**Sus scrofa Low-density lipoprotein receptor-related protein 2 (LRP2)**

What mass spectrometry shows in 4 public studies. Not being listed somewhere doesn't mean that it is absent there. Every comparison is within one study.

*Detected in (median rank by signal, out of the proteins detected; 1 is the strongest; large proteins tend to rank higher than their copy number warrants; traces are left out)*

  kidney	rank 3 of 3300 (1 study)
  glomerulus	rank 230 of 1400 (1 study)
  pancreas	rank 4800 of 6900 (1 study)

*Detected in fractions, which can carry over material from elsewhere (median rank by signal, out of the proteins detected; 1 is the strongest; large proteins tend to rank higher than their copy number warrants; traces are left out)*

  kidney, cytosol	rank 280 of 1600 (1 study)